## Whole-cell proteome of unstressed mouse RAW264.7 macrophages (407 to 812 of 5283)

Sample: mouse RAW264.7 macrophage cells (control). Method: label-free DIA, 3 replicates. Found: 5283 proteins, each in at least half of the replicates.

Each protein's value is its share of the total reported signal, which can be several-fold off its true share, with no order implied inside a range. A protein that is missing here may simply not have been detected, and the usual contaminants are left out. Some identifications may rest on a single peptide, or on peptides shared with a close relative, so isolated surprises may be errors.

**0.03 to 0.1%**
symbol,name
Aars1,"Alanine--tRNA ligase, cytoplasmic"
Abce1,ATP-binding cassette sub-family E member 1
Ahcy,Adenosylhomocysteinase
Aimp1,Aminoacyl tRNA synthase complex-interacting multifunctional protein 1
Ak2,"Adenylate kinase 2, mitochondrial"
Ak4,"Adenylate kinase 4, mitochondrial"
Aldh18a1,Delta-1-pyrroline-5-carboxylate synthase
Aldh9a1,4-trimethylaminobutyraldehyde dehydrogenase
Anp32e,Acidic leucine-rich nuclear phosphoprotein 32 family member E
Arpc1b,Actin-related protein 2/3 complex subunit 1B
Atp2a2,Sarcoplasmic/endoplasmic reticulum calcium ATPase 2
Atp5pb,"ATP synthase peripheral stalk subunit b, mitochondrial"
Atp6v1a,V-type proton ATPase catalytic subunit A
Atp6v1b2,"V-type proton ATPase subunit B, brain isoform"
Banf1,Barrier-to-autointegration factor
Blvra,Biliverdin reductase A
C1qbp,"Complement component 1 Q subcomponent-binding protein, mitochondrial"
Cct7,T-complex protein 1 subunit eta
Cox5b,"Cytochrome c oxidase subunit 5B, mitochondrial"
Cox7a2,"Cytochrome c oxidase subunit 7A2, mitochondrial"
Cse1l,Exportin-2
Cstb,Cystatin-B
Ctsa,Lysosomal protective protein
Cyb5a,Cytochrome b5
Cyrib,CYFIP-related Rac1 interactor B
Eif3d,Eukaryotic translation initiation factor 3 subunit D
Eif3l,Eukaryotic translation initiation factor 3 subunit L
Eif6,Eukaryotic translation initiation factor 6
Eprs1,Bifunctional glutamate/proline--tRNA ligase
Erlin2,Erlin-2
Fbl,rRNA 2'-O-methyltransferase fibrillarin
Flna,Filamin-A
Gars1,Glycine--tRNA ligase
Gart,Trifunctional purine biosynthetic protein adenosine-3
Gsr,"Glutathione reductase, mitochondrial"
Hadhb,"Trifunctional enzyme subunit beta, mitochondrial"
Hcls1,Hematopoietic lineage cell-specific protein
Hdgf,Hepatoma-derived growth factor
Hint1,Adenosine 5'-monophosphoramidase HINT1
Hk2,Hexokinase-2
Hm13,Signal peptide peptidase
Hmgb2,High mobility group protein B2
Iqgap1,Ras GTPase-activating-like protein IQGAP1
Lars1,"Leucine--tRNA ligase, cytoplasmic"
Lbr,Delta(14)-sterol reductase LBR
M6pr,Cation-dependent mannose-6-phosphate receptor
Mvp,Major vault protein
Nampt,Nicotinamide phosphoribosyltransferase
Nasp,Nuclear autoantigenic sperm protein
Npc2,NPC intracellular cholesterol transporter 2
Pdha1,"Pyruvate dehydrogenase E1 component subunit alpha, somatic form, mitochondrial"
Pfkp,"ATP-dependent 6-phosphofructokinase, platelet type"
Pgls,6-phosphogluconolactonase
Plec,Plectin
Prpf19,Pre-mRNA-processing factor 19
Psma3,Proteasome subunit alpha type-3
Psmb2,Proteasome subunit beta type-2
Psmc2,26S proteasome regulatory subunit 7
Psme1,Proteasome activator complex subunit 1
Raly,RNA-binding protein Raly
Rars1,"Arginine--tRNA ligase, cytoplasmic"
Rhoa,Transforming protein RhoA
Rpl29,Large ribosomal subunit protein eL29
Rpl34,Large ribosomal subunit protein eL34
Rpl39,Large ribosomal subunit protein eL39
Rps24,Small ribosomal subunit protein eS24
Ruvbl1,RuvB-like 1
S100a10,Protein S100-A10
Sarnp,SAP domain-containing ribonucleoprotein
Sdhb,"Succinate dehydrogenase [ubiquinone] iron-sulfur subunit, mitochondrial"
Slc6a11,Sodium- and chloride-dependent GABA transporter 3
Snrpg,Small nuclear ribonucleoprotein G
Srsf6,Serine/arginine-rich splicing factor 6
Ssr1,Translocon-associated protein subunit alpha
Stt3a,Dolichyl-diphosphooligosaccharide--protein glycosyltransferase subunit STT3A
Sub1,Activated RNA polymerase II transcriptional coactivator p15
Timm13,Mitochondrial import inner membrane translocase subunit Tim13
U2af2,Splicing factor U2AF 65 kDa subunit
Vasp,Vasodilator-stimulated phosphoprotein
Vps35,Vacuolar protein sorting-associated protein 35
Wdr1,WD repeat-containing protein 1
Ywhab,14-3-3 protein beta/alpha
Ywhaq,14-3-3 protein theta

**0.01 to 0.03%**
gene name,protein name
Abcf1,ATP-binding cassette sub-family F member 1
Abracl,Costars family protein ABRACL
Acly,ATP-citrate synthase
Acp1,Low molecular weight phosphotyrosine protein phosphatase
Ahsa1,Activator of 90 kDa heat shock protein ATPase homolog 1
Aifm1,"Apoptosis-inducing factor 1, mitochondrial"
Akr1a1,Aldo-keto reductase family 1 member A1
Aldoc,Fructose-bisphosphate aldolase C
Alox5ap,Arachidonate 5-lipoxygenase-activating protein
Alyref,THO complex subunit 4
Ampd2,AMP deaminase 2
Anxa6,Annexin A6
Ap2b1,AP-2 complex subunit beta
Api5,Apoptosis inhibitor 5
Arcn1,Coatomer subunit delta
Arfip1,Arfaptin-1
Arl8a,ADP-ribosylation factor-like protein 8A
Arl8b,ADP-ribosylation factor-like protein 8B
Atad3a,ATPase family AAA domain-containing protein 3A
Atp1a3,Sodium/potassium-transporting ATPase subunit alpha-3
Atp1b3,Sodium/potassium-transporting ATPase subunit beta-3
Atp2a3,Sarcoplasmic/endoplasmic reticulum calcium ATPase 3
Atp5f1d,"ATP synthase F(1) complex subunit delta, mitochondrial"
Atp5mf,"ATP synthase F(0) complex subunit f, mitochondrial"
Atp5mg,"ATP synthase F(0) complex subunit g, mitochondrial"
Atp5pd,"ATP synthase peripheral stalk subunit d, mitochondrial"
Atp5pf,"ATP synthase peripheral stalk subunit F6, mitochondrial"
Atp6v0d1,V-type proton ATPase subunit d 1
Atp6v1e1,V-type proton ATPase subunit E 1
Bax,Apoptosis regulator BAX
Bicd2,Protein bicaudal D homolog 2
Bola1,BolA-like protein 1
Bri3bp,BRI3-binding protein
Cacybp,Calcyclin-binding protein
Calu,Calumenin
Cand1,Cullin-associated NEDD8-dissociated protein 1
Capn2,Calpain-2 catalytic subunit
Capza2,F-actin-capping protein subunit alpha-2
Cars1,"Cysteine--tRNA ligase, cytoplasmic"
Cat,Catalase
Cbx3,Chromobox protein homolog 3
Cdc37,Hsp90 co-chaperone Cdc37
Clic4,Chloride intracellular channel protein 4
Clta,Clathrin light chain A
Cnbp,CCHC-type zinc finger nucleic acid binding protein
Colgalt1,Procollagen galactosyltransferase 1
Copa,Coatomer subunit alpha
Copb1,Coatomer subunit beta
Copb2,Coatomer subunit beta'
Coro1c,Coronin-1C
Cotl1,Coactosin-like protein
Cox4i1,"Cytochrome c oxidase subunit 4 isoform 1, mitochondrial"
Cpne3,Copine-3
Cpsf2,Cleavage and polyadenylation specificity factor subunit 2
Csde1,Cold shock domain-containing protein E1
Cstf2,Cleavage stimulation factor subunit 2
Ctps1,CTP synthase 1
Ctsd,Cathepsin D
Ctss,Cathepsin S
Cyb5r3,NADH-cytochrome b5 reductase 3
Cyba,Cytochrome b-245 light chain
Cyc1,"Cytochrome c1, heme protein, mitochondrial"
Cycs,"Cytochrome c, somatic"
Dazap1,DAZ-associated protein 1
Dbi,Acyl-CoA-binding protein
Ddb1,DNA damage-binding protein 1
Ddx39a,ATP-dependent RNA helicase DDX39A
Dek,Protein DEK
Dhfr,Dihydrofolate reductase
Dhx15,ATP-dependent RNA helicase DHX15
Dhx9,ATP-dependent RNA helicase A
Dlst,"Dihydrolipoyllysine-residue succinyltransferase component of 2-oxoglutarate dehydrogenase complex, mitochondrial"
Dnaja2,DnaJ homolog subfamily A member 2
Dnajb11,DnaJ homolog subfamily B member 11
Dnm1l,Dynamin-1-like protein
Dnm2,Dynamin-2
Dnmt1,DNA (cytosine-5)-methyltransferase 1
Dpysl2,Dihydropyrimidinase-related protein 2
Dstn,Destrin
Dync1h1,Cytoplasmic dynein 1 heavy chain 1
Ecpas,Proteasome adapter and scaffold protein ECM29
Efhd2,EF-hand domain-containing protein D2
Ehd4,EH domain-containing protein 4
Eif2s2,Eukaryotic translation initiation factor 2 subunit 2
Eif2s3x,"Eukaryotic translation initiation factor 2 subunit 3, X-linked"
Eif2s3y,"Eukaryotic translation initiation factor 2 subunit 3, Y-linked"
Eif3b,Eukaryotic translation initiation factor 3 subunit B
Eif3e,Eukaryotic translation initiation factor 3 subunit E
Eif3f,Eukaryotic translation initiation factor 3 subunit F
Eif3g,Eukaryotic translation initiation factor 3 subunit G
Eif3h,Eukaryotic translation initiation factor 3 subunit H
Eif3i,Eukaryotic translation initiation factor 3 subunit I
Eif4a3,Eukaryotic initiation factor 4A-III
Eif4e,Eukaryotic translation initiation factor 4E
Eif4g1,Eukaryotic translation initiation factor 4 gamma 1
Eif4h,Eukaryotic translation initiation factor 4H
Erp44,Endoplasmic reticulum resident protein 44
Esyt2,Extended synaptotagmin-2
Etfa,"Electron transfer flavoprotein subunit alpha, mitochondrial"
Fabp5,Fatty acid-binding protein 5
Farsa,Phenylalanine--tRNA ligase alpha subunit
Fasn,Fatty acid synthase
Fermt3,Fermitin family homolog 3
Fkbp1a,Peptidyl-prolyl cis-trans isomerase FKBP1A
Fkbp2,Peptidyl-prolyl cis-trans isomerase FKBP2
Fkbp3,Peptidyl-prolyl cis-trans isomerase FKBP3
Fubp1,Far upstream element-binding protein 1
G3bp1,Ras GTPase-activating protein-binding protein 1
Get3,ATPase GET3
Gfm1,"Elongation factor G, mitochondrial"
Git2,ARF GTPase-activating protein GIT2
Glo1,Lactoylglutathione lyase
Glrx3,Glutaredoxin-3
Gls,"Glutaminase kidney isoform, mitochondrial"
Gmps,GMP synthase [glutamine-hydrolyzing]
Gnb1,Guanine nucleotide-binding protein G(I)/G(S)/G(T) subunit beta-1
Gpd1l,Glycerol-3-phosphate dehydrogenase 1-like protein
Grpel1,"GrpE protein homolog 1, mitochondrial"
Gtpbp4,GTP-binding protein 4
H2ac21,Histone H2A type 2-B
Hadha,"Trifunctional enzyme subunit alpha, mitochondrial"
Hdac1,Histone deacetylase 1
Hdlbp,Vigilin
Hexa,Beta-hexosaminidase subunit alpha
Hexb,Beta-hexosaminidase subunit beta
Hmga1,High mobility group protein HMG-I/HMG-Y
Hmgb1,High mobility group protein B1
Hnrnpul2,Heterogeneous nuclear ribonucleoprotein U-like protein 2
Hsd17b12,Very-long-chain 3-oxoacyl-CoA reductase
Hsph1,Heat shock protein 105 kDa
Ifi30,Gamma-interferon-inducible lysosomal thiol reductase
Immt,MICOS complex subunit Mic60
Impa1,Inositol monophosphatase 1
Ipo5,Importin-5
Isyna1,Inositol-3-phosphate synthase 1
Itgam,Integrin alpha-M
Itgb2,Integrin beta-2
Kbtbd11,Kelch repeat and BTB domain-containing protein 11
Kif11,Kinesin-like protein KIF11
Lamp1,Lysosome-associated membrane glycoprotein 1
Larp1,La-related protein 1
Lman1,Protein ERGIC-53
Lrpprc,"Leucine-rich PPR motif-containing protein, mitochondrial"
Lyz2,Lysozyme C-2
Magoh,Protein mago nashi homolog
Malt1,Mucosa-associated lymphoid tissue lymphoma translocation protein 1 homolog
Map2k1,Dual specificity mitogen-activated protein kinase kinase 1
Map4,Microtubule-associated protein 4
Mapk1,Mitogen-activated protein kinase 1
Mapk3,Mitogen-activated protein kinase 3
Mapre2,Microtubule-associated protein RP/EB family member 2
Mars1,"Methionine--tRNA ligase, cytoplasmic"
Mbnl1,Muscleblind-like protein 1
Mcm6,DNA replication licensing factor MCM6
Me2,"NAD-dependent malic enzyme, mitochondrial"
Mogs,Mannosyl-oligosaccharide glucosidase
Mrpl12,Large ribosomal subunit protein bL12m
Mrpl28,Large ribosomal subunit protein bL28m
Mrps34,Small ribosomal subunit protein mS34
Mta2,Metastasis-associated protein MTA2
Mtap,S-methyl-5'-thioadenosine phosphorylase
Mtatp8,ATP synthase F(0) complex subunit 8
Mtdh,Protein LYRIC
Myg1,MYG1 exonuclease
Nap1l1,Nucleosome assembly protein 1-like 1
Nap1l4,Nucleosome assembly protein 1-like 4
Napa,Alpha-soluble NSF attachment protein
Nat10,RNA cytidine acetyltransferase
Ncf1,Neutrophil cytosol factor 1
Ncf4,Neutrophil cytosol factor 4
Ndc1,Nucleoporin NDC1
Ndrg1,Protein NDRG1
Ndrg2,Protein NDRG2
Ndufa4,Cytochrome c oxidase subunit NDUFA4
Nedd8,Ubiquitin-like protein NEDD8
Nolc1,Nucleolar and coiled-body phosphoprotein 1
Nomo1,BOS complex subunit NOMO1
Nop2,28S rRNA (cytosine-C(5))-methyltransferase
Nop56,Nucleolar protein 56
Nsa2,Ribosome biogenesis protein NSA2 homolog
Nsun2,RNA cytosine C(5)-methyltransferase NSUN2
Nup93,Nuclear pore complex protein Nup93
Ogdh,2-oxoglutarate dehydrogenase complex component E1
Ola1,Obg-like ATPase 1
Oxct1,"Succinyl-CoA:3-ketoacid coenzyme A transferase 1, mitochondrial"
P4ha1,Prolyl 4-hydroxylase subunit alpha-1
Pck2,"Phosphoenolpyruvate carboxykinase [GTP], mitochondrial"
Pdcd5,Programmed cell death protein 5
Pdia4,Protein disulfide-isomerase A4
Pepd,Xaa-Pro dipeptidase
Pfas,Phosphoribosylformylglycinamidine synthase
Pgm1,Phosphoglucomutase-1
Plekhj1,Pleckstrin homology domain-containing family J member 1
Plod1,"Procollagen-lysine,2-oxoglutarate 5-dioxygenase 1"
Plp2,Proteolipid protein 2
Polr2e,"DNA-directed RNA polymerases I, II, and III subunit RPABC1"
Por,NADPH--cytochrome P450 reductase
Ppa1,Inorganic pyrophosphatase
Ppp1ca,Serine/threonine-protein phosphatase PP1-alpha catalytic subunit
Ppp1cc,Serine/threonine-protein phosphatase PP1-gamma catalytic subunit
Ppp2cb,Serine/threonine-protein phosphatase 2A catalytic subunit beta isoform
Prdx4,Peroxiredoxin-4
Prmt5,Protein arginine N-methyltransferase 5
Prps1,Ribose-phosphate pyrophosphokinase 1
Prps2,Ribose-phosphate pyrophosphokinase 2
Psmb3,Proteasome subunit beta type-3
Psmb4,Proteasome subunit beta type-4
Psmb7,Proteasome subunit beta type-7
Psmc1,26S proteasome regulatory subunit 4
Psmc3,26S proteasome regulatory subunit 6A
Psmc4,26S proteasome regulatory subunit 6B
Psmc5,26S proteasome regulatory subunit 8
Psmd1,26S proteasome non-ATPase regulatory subunit 1
Psmd13,26S proteasome non-ATPase regulatory subunit 13
Psmd14,26S proteasome non-ATPase regulatory subunit 14
Psmd2,26S proteasome non-ATPase regulatory subunit 2
Psmd3,26S proteasome non-ATPase regulatory subunit 3
Psmd6,26S proteasome non-ATPase regulatory subunit 6
Psmd8,26S proteasome non-ATPase regulatory subunit 8
Psme2,Proteasome activator complex subunit 2
Psme3,Proteasome activator complex subunit 3
Psph,Phosphoserine phosphatase
Ptbp3,Polypyrimidine tract-binding protein 3
Ptpa,Serine/threonine-protein phosphatase 2A activator
Pycr1,"Pyrroline-5-carboxylate reductase 1, mitochondrial"
Rab14,Ras-related protein Rab-14
Rab1a,Ras-related protein Rab-1A
Rab5c,Ras-related protein Rab-5C
Rab6a,Ras-related protein Rab-6A
Rad23b,UV excision repair protein RAD23 homolog B
Rbbp4,Histone-binding protein RBBP4
Rbm14,RNA-binding protein 14
Rbm39,RNA-binding protein 39
Rcc1,Regulator of chromosome condensation
Rnps1,RNA-binding protein with serine-rich domain 1
Rpl37a,Large ribosomal subunit protein eL43
Rpn2,Dolichyl-diphosphooligosaccharide--protein glycosyltransferase subunit 2
Rps15,Small ribosomal subunit protein uS19
Rps29,Small ribosomal subunit protein uS14
Rrbp1,Ribosome-binding protein 1
Rtcb,RNA-splicing ligase RtcB homolog
S100a11,Protein S100-A11
Sar1b,Small COPII coat GTPase SAR1B
Sec22b,Vesicle-trafficking protein SEC22b
Sec61a1,Protein transport protein Sec61 subunit alpha isoform 1
Sec61b,Protein transport protein Sec61 subunit beta
Septin2,Septin-2
Serbp1,SERPINE1 mRNA-binding protein 1
Sf3a3,Splicing factor 3A subunit 3
Sf3b1,Splicing factor 3B subunit 1
Sf3b2,Splicing factor 3B subunit 2
Sf3b3,Splicing factor 3B subunit 3
Sh3bgrl,Adapter Sh3bgrl
Slc25a11,Mitochondrial 2-oxoglutarate/malate carrier protein
Slc25a13,"Electrogenic aspartate/glutamate antiporter SLC25A13, mitochondrial"
Slc3a2,Amino acid transporter heavy chain SLC3A2
Snrnp70,U1 small nuclear ribonucleoprotein 70 kDa
Snrpa1,U2 small nuclear ribonucleoprotein A'
Snu13,NHP2-like protein 1
Snx12,Sorting nexin-12
Snx2,Sorting nexin-2
Snx9,Sorting nexin-9
Sod2,"Superoxide dismutase [Mn], mitochondrial"
Sri,Sorcin
Srrm2,Serine/arginine repetitive matrix protein 2
Srsf9,Serine/arginine-rich splicing factor 9
Ssb,Lupus La protein homolog
Ssrp1,FACT complex subunit SSRP1
St13,Hsc70-interacting protein
Stag2,Cohesin subunit SA-2
Stat5a,Signal transducer and activator of transcription 5A
Stt3b,Dolichyl-diphosphooligosaccharide--protein glycosyltransferase subunit STT3B
Sucla2,"Succinate--CoA ligase [ADP-forming] subunit beta, mitochondrial"
Suclg1,"Succinate--CoA ligase [ADP/GDP-forming] subunit alpha, mitochondrial"
Suclg2,"Succinate--CoA ligase [GDP-forming] subunit beta, mitochondrial"
Supt16h,FACT complex subunit SPT16
Surf4,Surfeit locus protein 4
Tanc2,Protein TANC2
Tardbp,TAR DNA-binding protein 43
Tars1,"Threonine--tRNA ligase 1, cytoplasmic"
Tecr,Very-long-chain enoyl-CoA reductase
Thrap3,Thyroid hormone receptor-associated protein 3
Timm9,Mitochondrial import inner membrane translocase subunit Tim9
Tmed10,Transmembrane emp24 domain-containing protein 10
Tmed9,Transmembrane emp24 domain-containing protein 9
Tmem43,Transmembrane protein 43
Tmsb10,Thymosin beta-10
Top1,DNA topoisomerase 1
Tpm1,Tropomyosin alpha-1 chain
Tpm4,Tropomyosin alpha-4 chain
Tpp2,Tripeptidyl-peptidase 2
Tra2b,Transformer-2 protein homolog beta
Tuba3a,Tubulin alpha-3 chain
Tuba4a,Tubulin alpha-4A chain
Tubb6,Tubulin beta-6 chain
U2surp,U2 snRNP-associated SURP motif-containing protein
Uap1l1,UDP-N-acetylhexosamine pyrophosphorylase-like protein 1
Uba2,SUMO-activating enzyme subunit 2
Uba3,NEDD8-activating enzyme E1 catalytic subunit
Ube2d3/Ube2d2,Ubiquitin-conjugating enzyme E2 D3
Ube2k,Ubiquitin-conjugating enzyme E2 K
Ube2l3,Ubiquitin-conjugating enzyme E2 L3
Ube2m,NEDD8-conjugating enzyme Ubc12
Ubxn8,UBX domain-containing protein 8
Uchl3,Ubiquitin carboxyl-terminal hydrolase isozyme L3
Uchl5,Ubiquitin carboxyl-terminal hydrolase isozyme L5
Uggt1,UDP-glucose:glycoprotein glucosyltransferase 1
Ugt1a7,UDP-glucuronosyltransferase 1A7
Upf1,Regulator of nonsense transcripts 1
Uqcrfs1,"Cytochrome b-c1 complex subunit Rieske, mitochondrial"
Usp5,Ubiquitin carboxyl-terminal hydrolase 5
Utp20,Small subunit processome component 20 homolog
Vapa,Vesicle-associated membrane protein-associated protein A
Vdac3,Non-selective voltage-gated ion channel VDAC3
Vma21,Vacuolar ATPase assembly integral membrane protein Vma21
Vps26a,Vacuolar protein sorting-associated protein 26A
Vps29,Vacuolar protein sorting-associated protein 29
Vwa5a,von Willebrand factor A domain-containing protein 5A
Wasf2,Actin-binding protein WASF2
Wdr43,WD repeat-containing protein 43
Xpnpep1,Xaa-Pro aminopeptidase 1
Yars1,"Tyrosine--tRNA ligase, cytoplasmic"
Zpr1,Zinc finger protein ZPR1